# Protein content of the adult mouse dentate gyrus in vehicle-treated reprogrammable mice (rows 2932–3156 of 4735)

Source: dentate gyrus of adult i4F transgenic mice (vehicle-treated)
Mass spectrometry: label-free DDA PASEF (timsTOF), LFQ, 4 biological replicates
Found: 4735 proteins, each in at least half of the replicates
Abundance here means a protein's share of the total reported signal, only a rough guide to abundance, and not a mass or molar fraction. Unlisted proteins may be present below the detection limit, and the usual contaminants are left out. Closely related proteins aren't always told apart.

Gene	Protein name	Abundance (ppm)	Found in
Stk32c	Serine/threonine-protein kinase 32C	26	4/4
Adh5	Alcohol dehydrogenase class-3	26	4/4
Mzt2	Mitotic-spindle organizing protein 2	26	4/4
Eif1ax/Eif1a	Eukaryotic translation initiation factor 1A, X-chromosomal	26	4/4
Dennd1a	DENN domain-containing protein 1A	26	4/4
Gabra2	Gamma-aminobutyric acid receptor subunit alpha-2	26	4/4
Stam2	Signal transducing adapter molecule 2	26	4/4
Lhpp	Phospholysine phosphohistidine inorganic pyrophosphate phosphatase	26	4/4
Tpm4	Tropomyosin alpha-4 chain	26	4/4
Dut	Deoxyuridine 5'-triphosphate nucleotidohydrolase	26	4/4
Mrpl41	Large ribosomal subunit protein mL41	26	4/4
Kcnj3	G protein-activated inward rectifier potassium channel 1	26	4/4
Hdac11	Histone deacetylase 11	26	4/4
Cx3cr1	CX3C chemokine receptor 1	25	4/4
Pml	Protein PML	25	4/4
Osbpl6	Oxysterol-binding protein-related protein 6	25	4/4
Trim25	E3 ubiquitin/ISG15 ligase TRIM25	25	4/4
Pars2	Probable proline--tRNA ligase, mitochondrial	25	4/4
Pank2	Pantothenate kinase 2, mitochondrial	25	4/4
Dst	Dystonin	25	4/4
Mrpl16	Large ribosomal subunit protein uL16m	25	4/4
Dab2ip	Disabled homolog 2-interacting protein	25	4/4
Ints4	Integrator complex subunit 4	25	4/4
Nutf2	Nuclear transport factor 2	25	4/4
Arfgef1	Brefeldin A-inhibited guanine nucleotide-exchange protein 1	25	4/4
Csnk1e	Casein kinase I isoform epsilon	25	4/4
Rab9b	Ras-related protein Rab-9B	25	4/4
Mrpl14	Large ribosomal subunit protein uL14m	25	3/4
Pde1a	Dual specificity calcium/calmodulin-dependent 3',5'-cyclic nucleotide phosphodiesterase 1A	25	4/4
Rbm12	RNA-binding protein 12	25	4/4
Mrps9	Small ribosomal subunit protein uS9m	25	4/4
Nrbp1	Nuclear receptor-binding protein	25	4/4
Ilk	Scaffold protein ILK	25	4/4
Ndufaf5	Arginine-hydroxylase NDUFAF5, mitochondrial	25	4/4
Sardh	Sarcosine dehydrogenase, mitochondrial	25	4/4
Rrbp1	Ribosome-binding protein 1	25	4/4
Actn2	Alpha-actinin-2	25	3/4
Agps	Alkyldihydroxyacetonephosphate synthase, peroxisomal	25	3/4
U2surp	U2 snRNP-associated SURP motif-containing protein	25	3/4
Echdc2	Enoyl-CoA hydratase domain-containing protein 2, mitochondrial	25	4/4
Pgm3	Phosphoacetylglucosamine mutase	25	4/4
Sephs2	Selenide, water dikinase 2	25	3/4
Asph	Aspartyl/asparaginyl beta-hydroxylase	25	4/4
Ddx3y	ATP-dependent RNA helicase DDX3Y	25	4/4
Fmnl2	Formin-like protein 2	25	4/4
Sema4a	Semaphorin-4A	25	4/4
Elf2	ETS-related transcription factor Elf-2	25	4/4
Arhgef12	Rho guanine nucleotide exchange factor 12	25	3/4
Ntpcr	Cancer-related nucleoside-triphosphatase homolog	25	4/4
Astn2	Astrotactin-2	25	4/4
Syt17	Synaptotagmin-17	24	4/4
Ksr2	Kinase suppressor of Ras 2	24	4/4
Papss1	Bifunctional 3'-phosphoadenosine 5'-phosphosulfate synthase 1	24	4/4
Lysmd2	LysM and putative peptidoglycan-binding domain-containing protein 2	24	4/4
Uba6	Ubiquitin-like modifier-activating enzyme 6	24	3/4
Pfkfb2	6-phosphofructo-2-kinase/fructose-2,6-bisphosphatase 2	24	4/4
Urod	Uroporphyrinogen decarboxylase	24	4/4
Rabepk	Rab9 effector protein with kelch motifs	24	4/4
Nudt21	Cleavage and polyadenylation specificity factor subunit 5	24	4/4
Rragb/Rraga	Ras-related GTP-binding protein B	24	4/4
Mrpl43	Large ribosomal subunit protein mL43	24	4/4
Pcdh8	Protocadherin-8	24	4/4
Tpd52l1	Tumor protein D53	24	4/4
Galt	Galactose-1-phosphate uridylyltransferase	24	4/4
Ccdc85a	Coiled-coil domain-containing protein 85A	24	4/4
Kcnc1	Voltage-gated potassium channel KCNC1	24	3/4
Vps8	Vacuolar protein sorting-associated protein 8 homolog	24	3/4
Osbp	Oxysterol-binding protein 1	24	4/4
Amfr	E3 ubiquitin-protein ligase AMFR	24	4/4
Rab4a	Ras-related protein Rab-4A	24	4/4
Gucy1a2	Guanylate cyclase soluble subunit alpha-2	24	4/4
Api5	Apoptosis inhibitor 5	24	4/4
Kyat3	Kynurenine--oxoglutarate transaminase 3	24	4/4
Kank4	KN motif and ankyrin repeat domain-containing protein 4	24	3/4
Ehd2	EH domain-containing protein 2	24	4/4
Nudcd2	NudC domain-containing protein 2	24	4/4
Wdr20	WD repeat-containing protein 20	24	3/4
Agtpbp1	Cytosolic carboxypeptidase 1	24	4/4
Impdh2	Inosine-5'-monophosphate dehydrogenase 2	24	4/4
Acss2	Acetyl-coenzyme A synthetase, cytoplasmic	24	4/4
Clptm1	Putative lipid scramblase CLPTM1	24	4/4
Mrps30	Large ribosomal subunit protein mL65	24	4/4
Eml4	Echinoderm microtubule-associated protein-like 4	24	4/4
Dcc	Netrin receptor DCC	24	4/4
Birc6	Dual E2 ubiquitin-conjugating enzyme/E3 ubiquitin-protein ligase BIRC6	24	4/4
Ptpre	Receptor-type tyrosine-protein phosphatase epsilon	24	3/4
Znf326	DBIRD complex subunit ZNF326	24	4/4
Bckdk	Branched-chain alpha-ketoacid dehydrogenase kinase	24	4/4
Raver1	Ribonucleoprotein PTB-binding 1	24	3/4
Drg2	Developmentally-regulated GTP-binding protein 2	24	4/4
Sec16a	Protein transport protein Sec16A	24	4/4
Ca2	Carbonic anhydrase 2	24	4/4
Jak1	Tyrosine-protein kinase JAK1	24	4/4
Sf3a1	Splicing factor 3A subunit 1	24	4/4
Cnn3	Calponin-3	24	4/4
Slitrk5	SLIT and NTRK-like protein 5	24	4/4
Dnm2	Dynamin-2	24	4/4
Chmp4b	Charged multivesicular body protein 4b	23	4/4
Ddb1	DNA damage-binding protein 1	23	4/4
Cacna1c	Voltage-dependent L-type calcium channel subunit alpha-1C	23	4/4
Capg	Macrophage-capping protein	23	4/4
Tomm5	Mitochondrial import receptor subunit TOM5 homolog	23	4/4
Rprd1a	Regulation of nuclear pre-mRNA domain-containing protein 1A	23	4/4
Rps28	Small ribosomal subunit protein eS28	23	4/4
Rab3ip	Rab-3A-interacting protein	23	4/4
Grm8	Metabotropic glutamate receptor 8	23	4/4
Mug1	Murinoglobulin-1	23	4/4
B4gat1	Beta-1,4-glucuronyltransferase 1	23	4/4
Arhgef9	Rho guanine nucleotide exchange factor 9	23	4/4
Pip5k1a	Phosphatidylinositol 4-phosphate 5-kinase type-1 alpha	23	3/4
Rgs19	Regulator of G-protein signaling 19	23	4/4
Tmed7	Transmembrane emp24 domain-containing protein 7	23	4/4
Glrx	Glutaredoxin-1	23	3/4
Tmem132a	Transmembrane protein 132A	23	4/4
Glipr2	Golgi-associated plant pathogenesis-related protein 1	23	4/4
Trappc14	Trafficking protein particle complex subunit 14	23	4/4
Rras2	Ras-related protein R-Ras2	23	3/4
Ppig	Peptidyl-prolyl cis-trans isomerase G	23	3/4
Myh14	Myosin-14	23	4/4
Tfam	Transcription factor A, mitochondrial	23	4/4
Aif1	Allograft inflammatory factor 1	23	4/4
Rgs12	Regulator of G-protein signaling 12	23	4/4
Bltp1	Bridge-like lipid transfer protein family member 1	23	4/4
Dgkq	Diacylglycerol kinase theta	23	4/4
Ankrd34a	Ankyrin repeat domain 34A	23	4/4
Tbc1d13	TBC1 domain family member 13	23	4/4
Dctn3	Dynactin subunit 3	23	4/4
Adgrl3	Latrophilin-3	23	4/4
Adgrb2	Adhesion G protein-coupled receptor B2	23	4/4
Pcif1	mRNA (2'-O-methyladenosine-N(6)-)-methyltransferase	23	4/4
Atp11a	Phospholipid-transporting ATPase IH	23	4/4
Nufip2	FMR1-interacting protein NUFIP2	23	4/4
Maip1	m-AAA protease-interacting protein 1, mitochondrial	23	4/4
Naa10	N-alpha-acetyltransferase 10	23	4/4
Mrpl13	Large ribosomal subunit protein uL13m	23	4/4
Dtx3	Probable E3 ubiquitin-protein ligase DTX3	23	4/4
Ubac2	Ubiquitin-associated domain-containing protein 2	23	4/4
Dip2a	Disco interacting protein 2 homolog A	23	4/4
Tanc2	Protein TANC2	23	4/4
Mtrex	Exosome RNA helicase MTR4	23	4/4
Gys1	Glycogen [starch] synthase, muscle	23	4/4
Pa2g4	Proliferation-associated protein 2G4	23	4/4
Pam16	Mitochondrial import inner membrane translocase subunit TIM16	22	4/4
Gid8	Glucose-induced degradation protein 8 homolog	22	4/4
Mrps18c	Small ribosomal subunit protein bS18m	22	4/4
Pcdha4/Pcdha7	Protocadherin alpha-4	22	4/4
Igf1r	Insulin-like growth factor 1 receptor	22	4/4
Copb1	Coatomer subunit beta	22	4/4
Clcn6	H(+)/Cl(-) exchange transporter 6	22	4/4
Lgi2	Leucine-rich repeat LGI family member 2	22	4/4
Flrt3	Leucine-rich repeat transmembrane protein FLRT3	22	3/4
Reln	Reelin	22	4/4
Unc5c	Netrin receptor UNC5C	22	4/4
Cmip	C-Maf-inducing protein	22	4/4
Commd10	COMM domain-containing protein 10	22	3/4
Anks1a	Ankyrin repeat and SAM domain-containing protein 1A	22	4/4
Arl2	ADP-ribosylation factor-like protein 2	22	4/4
Rbm26	RNA-binding protein 26	22	4/4
Vmn1r229	Vomeronasal type-1 receptor	22	4/4
Sgpl1	Sphingosine-1-phosphate lyase 1	22	4/4
Vldlr	Very low-density lipoprotein receptor	22	4/4
Pex5	Peroxisomal targeting signal 1 receptor	22	4/4
Borcs7	BLOC-1-related complex subunit 7	22	4/4
Aass	Alpha-aminoadipic semialdehyde synthase, mitochondrial	22	4/4
Tmem143	Transmembrane protein 143	22	4/4
Ppp1r3f	Protein phosphatase 1 regulatory subunit 3F	22	4/4
Folh1	Glutamate carboxypeptidase 2	22	4/4
Amdhd2	N-acetylglucosamine-6-phosphate deacetylase	22	4/4
Mrrf	Ribosome-recycling factor, mitochondrial	22	4/4
Map4k3	Mitogen-activated protein kinase kinase kinase kinase 3	22	4/4
Xkr4	XK-related protein 4	22	4/4
Kcnt2	Potassium channel subfamily T member 2	22	3/4
U2af2	Splicing factor U2AF 65 kDa subunit	22	3/4
4933434E20Rik	Protein C1orf43 homolog	22	4/4
Lyst	Lysosomal-trafficking regulator	22	4/4
Ankrd17	Ankyrin repeat domain-containing protein 17	22	4/4
Apoc3	Apolipoprotein C-III	22	4/4
Fbxl4	F-box/LRR-repeat protein 4	22	4/4
Efnb3	Ephrin-B3	22	4/4
Grip1	Glutamate receptor-interacting protein 1	22	4/4
Cutc	Copper homeostasis protein cutC homolog	22	4/4
Rftn2	Raftlin-2	22	4/4
Dmxl1	DmX-like protein 1	22	4/4
Mtss2	Protein MTSS 2	21	4/4
Znf638	Zinc finger protein 638	21	4/4
Tp53bp1	TP53-binding protein 1	21	4/4
Ythdf2	YTH domain-containing family protein 2	21	3/4
Timm23	Mitochondrial import inner membrane translocase subunit Tim23	21	4/4
Rbl2	Retinoblastoma-like protein 2	21	3/4
Ankrd13d	Ankyrin repeat domain-containing protein 13D	21	4/4
Dnajb4	DnaJ homolog subfamily B member 4	21	4/4
Tcaf1	TRPM8 channel-associated factor 1	21	4/4
Avl9	Late secretory pathway protein AVL9 homolog	21	4/4
Asap2	Arf-GAP with SH3 domain, ANK repeat and PH domain-containing protein 2	21	4/4
Psma5	Proteasome subunit alpha type-5	21	4/4
Bcat2	Branched-chain-amino-acid aminotransferase, mitochondrial	21	4/4
Pbdc1	Protein PBDC1	21	4/4
Ntng1	Netrin-G1	21	4/4
Ilf3	Interleukin enhancer-binding factor 3	21	4/4
Dlst	Dihydrolipoyllysine-residue succinyltransferase component of 2-oxoglutarate dehydrogenase complex, mitochondrial	21	4/4
Armc8	Armadillo repeat-containing protein 8	21	4/4
Cpd	Carboxypeptidase D	21	4/4
Dhx30	ATP-dependent RNA helicase DHX30	21	4/4
Ccdc136	Coiled-coil domain-containing protein 136	21	4/4
Brinp1	BMP/retinoic acid-inducible neural-specific protein 1	21	4/4
Snrnp200	U5 small nuclear ribonucleoprotein 200 kDa helicase	21	4/4
Slitrk3	SLIT and NTRK-like protein 3	21	4/4
Usp4	Ubiquitin carboxyl-terminal hydrolase 4	21	4/4
Samhd1	Deoxynucleoside triphosphate triphosphohydrolase SAMHD1	21	4/4
Epg5	Ectopic P granules protein 5 homolog	21	3/4
Yif1b	Protein YIF1B	21	2/4
Adhfe1	Hydroxyacid-oxoacid transhydrogenase, mitochondrial	21	4/4
Ddx55	ATP-dependent RNA helicase DDX55	21	4/4
Tmx4	Thioredoxin-related transmembrane protein 4	21	4/4
Clcn3	H(+)/Cl(-) exchange transporter 3	21	4/4
Golga3	Golgin subfamily A member 3	21	4/4
Chp1	Calcineurin B homologous protein 1	21	3/4
Aftph	Aftiphilin	21	4/4
Ap1g1	AP-1 complex subunit gamma-1	21	4/4
Spast	Spastin	21	4/4
Vamp4	Vesicle-associated membrane protein 4	21	3/4
Scn1a	Sodium channel protein type 1 subunit alpha	21	4/4
Lmnb1	Lamin-B1	21	4/4
Ganab	Neutral alpha-glucosidase AB	21	4/4
Tm9sf3	Transmembrane 9 superfamily member 3	21	3/4